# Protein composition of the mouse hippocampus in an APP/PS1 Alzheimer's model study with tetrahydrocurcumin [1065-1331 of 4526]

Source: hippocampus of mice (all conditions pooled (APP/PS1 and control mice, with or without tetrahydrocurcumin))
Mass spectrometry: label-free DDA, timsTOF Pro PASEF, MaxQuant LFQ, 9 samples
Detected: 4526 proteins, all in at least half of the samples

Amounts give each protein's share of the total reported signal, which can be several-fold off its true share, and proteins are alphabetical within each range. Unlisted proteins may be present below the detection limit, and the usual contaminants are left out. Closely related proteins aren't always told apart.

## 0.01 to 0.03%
symbol	description
Ablim2	Actin-binding LIM protein 2
Acan	Aggrecan core protein
Acsf2	Medium-chain acyl-CoA ligase ACSF2, mitochondrial
Actr10	Actin-related protein 10
Adam11	Disintegrin and metalloproteinase domain-containing protein 11
Adcy9	Adenylate cyclase type 9
Adsl	Adenylosuccinate lyase
Afg3l2	Mitochondrial inner membrane m-AAA protease component AFG3L2
Ajm1	Apical junction component 1 homolog
Akr7a2	Aflatoxin B1 aldehyde reductase member 2
Akt3	RAC-gamma serine/threonine-protein kinase
Aldh1a1	Aldehyde dehydrogenase 1A1
Anxa7	Annexin A7
Ap1m1	AP-1 complex subunit mu-1
Ap3m2	AP-3 complex subunit mu-2
Apex1	DNA repair nuclease/redox regulator APEX1
Apmap	Adipocyte plasma membrane-associated protein
Apoa1	Apolipoprotein A-I
Arf3/Arf1/Arf2	ADP-ribosylation factor 3
Arfgef2	Brefeldin A-inhibited guanine nucleotide-exchange protein 2
Arfgef3	Brefeldin A-inhibited guanine nucleotide-exchange protein 3
Arhgap44	Rho GTPase-activating protein 44
Arl6ip5	PRA1 family protein 3
Arpc5l	Actin-related protein 2/3 complex subunit 5-like protein
Asah1	Acid ceramidase
Aspa	Aspartoacylase
Asrgl1	Isoaspartyl peptidase/L-asparaginase
Atox1	Copper transport protein ATOX1
Atp5mf	ATP synthase F(0) complex subunit f, mitochondrial
Bcat1	Branched-chain-amino-acid aminotransferase, cytosolic
Bltp1	Bridge-like lipid transfer protein family member 1
Btbd17	BTB/POZ domain-containing protein 17
Ca4	Carbonic anhydrase 4
Capn5	Calpain-5
Cbx3	Chromobox protein homolog 3
Ccar2	Cell cycle and apoptosis regulator protein 2
Cdc42bpb	Serine/threonine-protein kinase MRCK beta
Cend1	Cell cycle exit and neuronal differentiation protein 1
Cenpv	Centromere protein V
Clasp1	CLIP-associating protein 1
Cntn2	Contactin-2
Cntnap2	Contactin-associated protein-like 2
Copg1	Coatomer subunit gamma-1
Cops3	COP9 signalosome complex subunit 3
Cops5	COP9 signalosome complex subunit 5
Cops6	COP9 signalosome complex subunit 6
Cryz	Quinone oxidoreductase
Cst3	Cystatin-C
Cttn	Src substrate cortactin
Cttnbp2	Cortactin-binding protein 2
Cul1	Cullin-1
Cyb5b	Cytochrome b5 type B
Cyb5r1	NADH-cytochrome b5 reductase 1
Cyfip1	Cytoplasmic FMR1-interacting protein 1
Dcps	m7GpppX diphosphatase
Ddx6	Probable ATP-dependent RNA helicase DDX6
Denr	Density-regulated protein
Dgkb	Diacylglycerol kinase beta
Dgkz	Diacylglycerol kinase zeta
Dip2b	Disco-interacting protein 2 homolog B
Dlgap2	Disks large-associated protein 2
Dlgap4	Disks large-associated protein 4
Dnm2	Dynamin-2
Dnpep	Aspartyl aminopeptidase
Dock3	Dedicator of cytokinesis protein 3
Dtna	Dystrobrevin alpha
Eci1	Enoyl-CoA delta isomerase 1, mitochondrial
Edc4	Enhancer of mRNA-decapping protein 4
Eef1d	Elongation factor 1-delta
Efhd2	EF-hand domain-containing protein D2
Efr3b	Protein EFR3 homolog B
Eif1	Eukaryotic translation initiation factor 1
Eif3l	Eukaryotic translation initiation factor 3 subunit L
Eif4a1	Eukaryotic initiation factor 4A-I
Eif4g1	Eukaryotic translation initiation factor 4 gamma 1
Eif5	Eukaryotic translation initiation factor 5
Elob	Elongin-B
Emc1	ER membrane protein complex subunit 1
Endod1	Endonuclease domain-containing 1 protein
Enoph1	Enolase-phosphatase E1
Erp44	Endoplasmic reticulum resident protein 44
Exoc1	Exocyst complex component 1
Fabp3	Fatty acid-binding protein, heart
FAM120A	Constitutive coactivator of PPAR-gamma-like protein 1
Farsb	Phenylalanine--tRNA ligase beta subunit
Fermt2	Fermitin family homolog 2
Fry	Protein furry homolog
G6pdx	Glucose-6-phosphate 1-dehydrogenase X
Gabbr2	Gamma-aminobutyric acid type B receptor subunit 2
Gak	Cyclin-G-associated kinase
Gcn1	Stalled ribosome sensor GCN1
Glod4	Glyoxalase domain-containing protein 4
Gnas	Guanine nucleotide-binding protein G(s) subunit alpha isoforms short
Gnb5	Guanine nucleotide-binding protein subunit beta-5
Gng2	Guanine nucleotide-binding protein G(I)/G(S)/G(O) subunit gamma-2
Gps1	COP9 signalosome complex subunit 1
Gria3	Glutamate receptor 3
Grin1	Glutamate receptor ionotropic, NMDA 1
Gucy1b1	Guanylate cyclase soluble subunit beta-1
Hagh	Hydroxyacylglutathione hydrolase, mitochondrial
Hapln1	Hyaluronan and proteoglycan link protein 1
Hcn1	Potassium/sodium hyperpolarization-activated cyclic nucleotide-gated channel 1
Hibch	3-hydroxyisobutyryl-CoA hydrolase, mitochondrial
Hint2	Adenosine 5'-monophosphoramidase HINT2
Hint3	Adenosine 5'-monophosphoramidase HINT3
Hist1h2ap/Hist1h2ao/Hist1h2an/…	Histone H2A type 1-P
Hmgb1	High mobility group protein B1
Hnrnpa0	Heterogeneous nuclear ribonucleoprotein A0
Hnrnpc	Heterogeneous nuclear ribonucleoproteins C1/C2
Hnrnph1	Heterogeneous nuclear ribonucleoprotein H
Hprt1	Hypoxanthine-guanine phosphoribosyltransferase
Hras	GTPase HRas
Iars1	Isoleucine--tRNA ligase, cytoplasmic
Impact	Protein IMPACT
Itch	E3 ubiquitin-protein ligase Itchy
Kars1	Lysine--tRNA ligase
Kcnma1	Calcium-activated potassium channel subunit alpha-1
Kif5b	Kinesin-1 heavy chain
Kng1	Kininogen-1
Kpna3	Importin subunit alpha-4
Lactb	Serine beta-lactamase-like protein LACTB, mitochondrial
Lamb2	Laminin subunit beta-2
Lasp1	LIM and SH3 domain protein 1
Lingo1	Leucine-rich repeat and immunoglobulin-like domain-containing nogo receptor-interacting protein 1
Lrrc47	Leucine-rich repeat-containing protein 47
Lxn	Latexin
Map1s	Microtubule-associated protein 1S
Map2k4	Dual specificity mitogen-activated protein kinase kinase 4
Mapk8ip3	C-Jun-amino-terminal kinase-interacting protein 3
Mapre1	Microtubule-associated protein RP/EB family member 1
Mark2	Serine/threonine-protein kinase MARK2
Mccc1	Methylcrotonoyl-CoA carboxylase subunit alpha, mitochondrial
Mmut	Methylmalonyl-CoA mutase, mitochondrial
Mobp	Myelin-associated oligodendrocyte basic protein
Mtch1	Mitochondrial carrier homolog 1
Mthfd1l	Monofunctional C1-tetrahydrofolate synthase, mitochondrial
Mtmr1	Phosphatidylinositol-3-phosphate phosphatase MTMR1
Mtnd1	NADH-ubiquinone oxidoreductase chain 1
Mtnd5	NADH-ubiquinone oxidoreductase chain 5
Myl6	Myosin light polypeptide 6
Nadk2	NAD kinase 2, mitochondrial
Nckipsd	NCK-interacting protein with SH3 domain
Ndrg4	Protein NDRG4
Ndufb1	NADH dehydrogenase [ubiquinone] 1 beta subcomplex subunit 1
Ndufb5	NADH dehydrogenase [ubiquinone] 1 beta subcomplex subunit 5, mitochondrial
Ndufs4	NADH dehydrogenase [ubiquinone] iron-sulfur protein 4, mitochondrial
Ndufs6	NADH dehydrogenase [ubiquinone] iron-sulfur protein 6, mitochondrial
Ndufs7	NADH dehydrogenase [ubiquinone] iron-sulfur protein 7, mitochondrial
Negr1	Neuronal growth regulator 1
Nfs1	Cysteine desulfurase
Nomo1	BOS complex subunit NOMO1
Olfm1	Noelin
Osbpl1a	Oxysterol-binding protein-related protein 1
Pak1	Serine/threonine-protein kinase PAK 1
Pak2	Serine/threonine-protein kinase PAK 2
Pals2	Protein PALS2
Pde1b	Dual specificity calcium/calmodulin-dependent 3',5'-cyclic nucleotide phosphodiesterase 1B
Pdia4	Protein disulfide-isomerase A4
Pdia6	Protein disulfide-isomerase A6
Pdk2	[Pyruvate dehydrogenase (acetyl-transferring)] kinase isozyme 2, mitochondrial
Pgp	Glycerol-3-phosphate phosphatase
Pgrmc1	Membrane-associated progesterone receptor component 1
Phb2	Prohibitin-2
Pin1	Peptidyl-prolyl cis-trans isomerase NIMA-interacting 1
Pip4k2a	Phosphatidylinositol 5-phosphate 4-kinase type-2 alpha
Pitpnm1	Membrane-associated phosphatidylinositol transfer protein 1
Pitrm1	Presequence protease, mitochondrial
Pmpca	Mitochondrial-processing peptidase subunit alpha
Ppid	Peptidyl-prolyl cis-trans isomerase D
Ppm1a	Protein phosphatase 1A
Ppp1r21	Protein phosphatase 1 regulatory subunit 21
Ppp5c	Serine/threonine-protein phosphatase 5
Prepl	Prolyl endopeptidase-like
Prickle2	Prickle-like protein 2
Prkacb	cAMP-dependent protein kinase catalytic subunit beta
Prkar1a	cAMP-dependent protein kinase type I-alpha regulatory subunit
Prkcsh	Glucosidase 2 subunit beta
Prmt1	Protein arginine N-methyltransferase 1
Prpf19	Pre-mRNA-processing factor 19
Prps1	Ribose-phosphate pyrophosphokinase 1
Prpsap2	Phosphoribosyl pyrophosphate synthase-associated protein 2
Psmb7	Proteasome subunit beta type-7
Psmd12	26S proteasome non-ATPase regulatory subunit 12
Psmd13	26S proteasome non-ATPase regulatory subunit 13
Psmd14	26S proteasome non-ATPase regulatory subunit 14
Psmd5	26S proteasome non-ATPase regulatory subunit 5
Psmd7	26S proteasome non-ATPase regulatory subunit 7
Ptbp2	Polypyrimidine tract-binding protein 2
Pzp	Pregnancy zone protein
Rab21	Ras-related protein Rab-21
Rab3gap2	Rab3 GTPase-activating protein non-catalytic subunit
Rab5c	Ras-related protein Rab-5C
Rabgap1	Rab GTPase-activating protein 1
Rabggta	Geranylgeranyl transferase type-2 subunit alpha
Rad23b	UV excision repair protein RAD23 homolog B
Rapgef4	Rap guanine nucleotide exchange factor 4
Rasa3	Ras GTPase-activating protein 3
Rasgrf1	Ras-specific guanine nucleotide-releasing factor 1
Rbbp7	Histone-binding protein RBBP7
Rcn2	Reticulocalbin-2
Rhob	Rho-related GTP-binding protein RhoB
Rhot1	Mitochondrial Rho GTPase 1
Rida	2-iminobutanoate/2-iminopropanoate deaminase
Rmdn3	Regulator of microtubule dynamics protein 3
Rnpep	Aminopeptidase B
Rpl10a	Large ribosomal subunit protein uL1
Rpl4	Large ribosomal subunit protein uL4
Rps10	Small ribosomal subunit protein eS10
RTRAF	RNA transcription, translation and transport factor protein
Sacm1l	Phosphatidylinositol-3-phosphatase SAC1
Sacs	Sacsin
Scai	Protein SCAI
Scamp5	Secretory carrier-associated membrane protein 5
Scrn3	Secernin-3
Sec31a	Protein transport protein Sec31A
Selenbp1/Selenbp2	Methanethiol oxidase
Serpina1c/Serpina1a	Alpha-1-antitrypsin 1-3
Serpina3k	Serine protease inhibitor A3K
Set	Protein SET
Setd7	Histone-lysine N-methyltransferase SETD7
Skt	Sickle tail protein
Slc12a2	Solute carrier family 12 member 2
Slc1a3	Excitatory amino acid transporter 1
Slc25a23	Mitochondrial adenyl nucleotide antiporter SLC25A23
Slc25a46	Mitochondrial outer membrane protein SLC25A46
Slk	STE20-like serine/threonine-protein kinase
Snx2	Sorting nexin-2
Snx4	Sorting nexin-4
Sorbs1	Sorbin and SH3 domain-containing protein 1
Sorbs2	Sorbin and SH3 domain-containing protein 2
Spag9	C-Jun-amino-terminal kinase-interacting protein 4
Spr	Sepiapterin reductase
Srm	Spermidine synthase
Srsf1	Serine/arginine-rich splicing factor 1
Ssb	Lupus La protein homolog
Strap	Serine-threonine kinase receptor-associated protein
Strn3	Striatin-3
Sult4a1	Sulfotransferase 4A1
Syngr3	Synaptogyrin-3
Synpo	Synaptopodin
Tbc1d24	TBC1 domain family member 24
Tecr	Very-long-chain enoyl-CoA reductase
Tenm4	Teneurin-4
Timm9	Mitochondrial import inner membrane translocase subunit Tim9
Tiprl	TIP41-like protein
Tmed10	Transmembrane emp24 domain-containing protein 10
Tmem30a	Cell cycle control protein 50A
Tmx4	Thioredoxin-related transmembrane protein 4
Tnik	Traf2 and NCK-interacting protein kinase
Tollip	Toll-interacting protein
Tomm34	Mitochondrial import receptor subunit TOM34
Trap1	Heat shock protein 75 kDa, mitochondrial
Trim28	Transcription intermediary factor 1-beta
Tsfm	Elongation factor Ts, mitochondrial
Tsn	Translin
Tspan2	Tetraspanin-2
Ttc7b	Tetratricopeptide repeat protein 7B
Txn	Thioredoxin
Txnrd1	Thioredoxin reductase 1, cytoplasmic
Uba2	SUMO-activating enzyme subunit 2
Ugp2	UTP--glucose-1-phosphate uridylyltransferase
Vat1	Synaptic vesicle membrane protein VAT-1 homolog
Vps51	Vacuolar protein sorting-associated protein 51 homolog
Vps52	Vacuolar protein sorting-associated protein 52 homolog
Vps53	Vacuolar protein sorting-associated protein 53 homolog
Ywhah	14-3-3 protein eta
Zfr	Zinc finger RNA-binding protein